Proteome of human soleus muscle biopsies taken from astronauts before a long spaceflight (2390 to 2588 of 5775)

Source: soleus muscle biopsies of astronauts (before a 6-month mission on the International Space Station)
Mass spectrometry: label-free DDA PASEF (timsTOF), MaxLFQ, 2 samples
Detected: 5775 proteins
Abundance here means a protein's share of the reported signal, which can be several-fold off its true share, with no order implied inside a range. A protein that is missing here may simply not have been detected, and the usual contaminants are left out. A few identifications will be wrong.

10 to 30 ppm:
Gene	Description
ABCC1	Multidrug resistance-associated protein 1
ACACA	Acetyl-CoA carboxylase 1
ACIN1	Apoptotic chromatin condensation inducer in the nucleus
AKR1A1	Aldo-keto reductase family 1 member A1
AMPD2	AMP deaminase 2
AP5S1	AP-5 complex subunit sigma-1
APAF1	Apoptotic protease-activating factor 1
API5	Apoptosis inhibitor 5
APIP	Methylthioribulose-1-phosphate dehydratase
APOBEC3C	DNA dC->dU-editing enzyme APOBEC-3C
APOE	Apolipoprotein E
ARID2	AT-rich interactive domain-containing protein 2
ARPC5	Actin-related protein 2/3 complex subunit 5
ARPC5L	Actin-related protein 2/3 complex subunit 5-like protein
ASPA	Aspartoacylase
ATAD1	Outer mitochondrial transmembrane helix translocase
ATG101	Autophagy-related protein 101
ATG3	Ubiquitin-like-conjugating enzyme ATG3
ATXN2L	Ataxin-2-like protein
BACC1	BPTF-associated chromatin complex component 1
BAG5	BAG family molecular chaperone regulator 5
BLOC1S1	Biogenesis of lysosome-related organelles complex 1 subunit 1
BPNT1	3'(2'),5'-bisphosphate nucleotidase 1
BRK1	Protein BRICK1
C9	Complement component C9
CACNG1	Voltage-dependent calcium channel gamma-1 subunit
CAPN2	Calpain-2 catalytic subunit
CBR3	Carbonyl reductase [NADPH] 3
CBX3	Chromobox protein homolog 3
CCNT1	Cyclin-T1
CCPG1	Cell cycle progression protein 1
CD2BP2	CD2 antigen cytoplasmic tail-binding protein 2
CDNF	Cerebral dopamine neurotrophic factor
CFAP97	Cilia- and flagella-associated protein 97
CFB	Complement factor B
CHID1	Chitinase domain-containing protein 1
CMA1	Chymase
CNOT6L	CCR4-NOT transcription complex subunit 6-like
COA1	Cytochrome c oxidase assembly factor 1 homolog
COA6	Cytochrome c oxidase assembly factor 6 homolog
CPSF4	Cleavage and polyadenylation specificity factor subunit 4
CUL4A	Cullin-4A
CUL7	Cullin-7
CUSTOS	Protein CUSTOS
CWC27	Spliceosome-associated protein CWC27 homolog
CYSTM1	Cysteine-rich and transmembrane domain-containing protein 1
DAD1	Dolichyl-diphosphooligosaccharide--protein glycosyltransferase subunit DAD1
DDX28	Probable ATP-dependent RNA helicase DDX28
DDX54	ATP-dependent RNA helicase DDX54
DHX9	ATP-dependent RNA helicase A
DNAJC12	DnaJ homolog subfamily C member 12
DPP9	Dipeptidyl peptidase 9
DYNC2H1	Cytoplasmic dynein 2 heavy chain 1
EHBP1L1	EH domain-binding protein 1-like protein 1
EIF4E2	Eukaryotic translation initiation factor 4E type 2
EML3	Echinoderm microtubule-associated protein-like 3
ENPP4	Bis(5'-adenosyl)-triphosphatase ENPP4
ERC1	ELKS/Rab6-interacting/CAST family member 1
EXOSC1	Exosome complex component CSL4
EXOSC9	Exosome complex component RRP45
EZR	Ezrin
FITM1	Fat storage-inducing transmembrane protein 1
FLOT1	Flotillin-1
FNDC3A	Fibronectin type-III domain-containing protein 3A
GABARAPL2	Gamma-aminobutyric acid receptor-associated protein-like 2
GGCX	Vitamin K-dependent gamma-carboxylase
GINS1	DNA replication complex GINS protein PSF1
GNA12	Guanine nucleotide-binding protein subunit alpha-12
GNPDA1	Glucosamine-6-phosphate deaminase 1
GOLPH3L	Golgi phosphoprotein 3-like
GPALPP1	GPALPP motifs-containing protein 1
GRB10	Growth factor receptor-bound protein 10
GTF2H5	General transcription factor IIH subunit 5
GTF2I	General transcription factor II-I
GTF3C5	General transcription factor 3C polypeptide 5
H0YC42	Tumor protein D52
H1-10	Histone H1.10
H6PD	GDH/6PGL endoplasmic bifunctional protein
HACD1	Very-long-chain (3R)-3-hydroxyacyl-CoA dehydratase 1
HDGFL2	Hepatoma-derived growth factor-related protein 2
HNRNPAB	Heterogeneous nuclear ribonucleoprotein A/B
HNRNPUL1	Heterogeneous nuclear ribonucleoprotein U-like protein 1
HTT	Huntingtin
IBA57	Iron-sulfur cluster assembly factor IBA57, mitochondrial
IFT140	Intraflagellar transport protein 140 homolog
IGFBP3	Insulin-like growth factor-binding protein 3
IGFN1	Immunoglobulin-like and fibronectin type III domain-containing protein 1
IKZF2	Zinc finger protein Helios
IMPA2	Inositol monophosphatase 2
INPPL1	Phosphatidylinositol 3,4,5-trisphosphate 5-phosphatase 2
ITGAV	Integrin alpha-V
ITGB5	Integrin beta-5
JUP	Junction plakoglobin
KIF7	Kinesin-like protein KIF7
LGALS3	Galectin-3
LRRC57	Leucine-rich repeat-containing protein 57
LYPLA2	Acyl-protein thioesterase 2
MAGI1	Membrane-associated guanylate kinase, WW and PDZ domain-containing protein 1
MANEA	Glycoprotein endo-alpha-1,2-mannosidase
MAP1S	Microtubule-associated protein 1S
MAP3K4	Mitogen-activated protein kinase kinase kinase 4
MAPK13	Mitogen-activated protein kinase 13
MCCC2	Methylcrotonoyl-CoA carboxylase beta chain, mitochondrial
MED28	Mediator of RNA polymerase II transcription subunit 28
MEF2D	Myocyte-specific enhancer factor 2D
MGMT	Methylated-DNA--protein-cysteine methyltransferase
MICOS13	MICOS complex subunit MIC13
MLST8	Target of rapamycin complex subunit LST8
MPC2	Mitochondrial pyruvate carrier 2
MRAS	Ras-related protein M-Ras
MRPL15	Large ribosomal subunit protein uL15m
MTHFD1L	Monofunctional C1-tetrahydrofolate synthase, mitochondrial
N4BP1	NEDD4-binding protein 1
NAGLU	Alpha-N-acetylglucosaminidase
NARS1	Asparagine--tRNA ligase, cytoplasmic
NBN	Nibrin
NDUFC1	NADH dehydrogenase [ubiquinone] 1 subunit C1, mitochondrial
NEK9	Serine/threonine-protein kinase Nek9
NEU3	Sialidase-3
NFATC4	Nuclear factor of activated T-cells, cytoplasmic 4
NFIL3	Nuclear factor interleukin-3-regulated protein
NOP56	Nucleolar protein 56
NUP50	Nuclear pore complex protein Nup50
OSBP	Oxysterol-binding protein 1
OSGEP	tRNA N6-adenosine threonylcarbamoyltransferase
P3H4	Endoplasmic reticulum protein SC65
PACS1	Phosphofurin acidic cluster sorting protein 1
PARVA	Alpha-parvin
PARVB	Beta-parvin
PDGFRA	Platelet-derived growth factor receptor alpha
PDZD8	PDZ domain-containing protein 8
PECAM1	Platelet endothelial cell adhesion molecule
PFDN5	Prefoldin subunit 5
PFKL	ATP-dependent 6-phosphofructokinase, liver type
PGAM5	Serine/threonine-protein phosphatase PGAM5, mitochondrial
PHYHD1	Phytanoyl-CoA dioxygenase domain-containing protein 1
PMPCB	Mitochondrial-processing peptidase subunit beta
PPOX	Protoporphyrinogen oxidase
PRC1	Protein regulator of cytokinesis 1
PRPF40A	Pre-mRNA-processing factor 40 homolog A
PRRC2B	Protein PRRC2B
PSEN1	Presenilin-1
PTPRK	Receptor-type tyrosine-protein phosphatase kappa
RAB11FIP3	Rab11 family-interacting protein 3
RAB18	Ras-related protein Rab-18
RAB1B/RAB1C	Ras-related protein Rab-1B
RAB22A	Ras-related protein Rab-22A
RAB5C	Ras-related protein Rab-5C
RALB	Ras-related protein Ral-B
RCL1	RNA 3'-terminal phosphate cyclase-like protein
RIPOR1	Rho family-interacting cell polarization regulator 1
RLIG1	RNA ligase 1
RNF7	RING-box protein 2
RPL3L	Ribosomal protein uL3-like
RPL7	Large ribosomal subunit protein uL30
RPLP1	Large ribosomal subunit protein P1
RPS25	Small ribosomal subunit protein eS25
RRAS	Ras-related protein R-Ras
RTN4IP1	NAD(P)H oxidoreductase RTN4IP1, mitochondrial
SART1	U4/U6.U5 tri-snRNP-associated protein 1
SCO1	Protein SCO1 homolog, mitochondrial
SCYL2	SCY1-like protein 2
SERPINB5	Serpin B5
SGCB	Beta-sarcoglycan
SGSH	N-sulphoglucosamine sulphohydrolase
SH3GLB1	Endophilin-B1
SHMT1	Serine hydroxymethyltransferase, cytosolic
SLN	Sarcolipin
SMAD3	Mothers against decapentaplegic homolog 3
SNAP23	Synaptosomal-associated protein 23
SPCS3	Signal peptidase complex subunit 3
SRP14	Signal recognition particle 14 kDa protein
SRR	Serine racemase
SRSF9	Serine/arginine-rich splicing factor 9
STX7	Syntaxin-7
TBC1D17	TBC1 domain family member 17
TEX10	Testis-expressed protein 10
TEX2	Testis-expressed protein 2
TM9SF2	Transmembrane 9 superfamily member 2
TMED3	Transmembrane emp24 domain-containing protein 3
TOE1	Target of EGR1 protein 1
TOM1L1	TOM1-like protein 1
TOMM22	Mitochondrial import receptor subunit TOM22 homolog
TTI1	TELO2-interacting protein 1 homolog
TXNL1	Thioredoxin-like protein 1
TXNL4A	Thioredoxin-like protein 4A
UBE3B	Ubiquitin-protein ligase E3B
UBE4A	Ubiquitin conjugation factor E4 A
UBP1	Upstream-binding protein 1
URB1	Nucleolar pre-ribosomal-associated protein 1
USP15	Ubiquitin carboxyl-terminal hydrolase 15
USP9X	Ubiquitin carboxyl-terminal hydrolase 9X
UTP4	U3 small nucleolar RNA-associated protein 4 homolog
VPS35	Vacuolar protein sorting-associated protein 35
WDR43	WD repeat-containing protein 43
XIAP	E3 ubiquitin-protein ligase XIAP
XPOT	Exportin-T
ZFP36L2	mRNA decay activator protein ZFP36L2
ZWILCH	Protein zwilch homolog